# LOC100793134 VHS domain-containing protein, Glycine max

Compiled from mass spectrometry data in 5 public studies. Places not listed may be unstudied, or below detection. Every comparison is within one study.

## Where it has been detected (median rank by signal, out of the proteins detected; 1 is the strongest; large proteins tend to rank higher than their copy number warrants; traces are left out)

* leaf: no. 1300 of 7200 (1 study)
* seed: no. 1600 of 3500 (1 study)
* root: no. 2300 of 5500 (1 study)
* alternative protein food: no. 2100 of 4300 (1 study)
* radicle: no. 2000 of 3100 (1 study)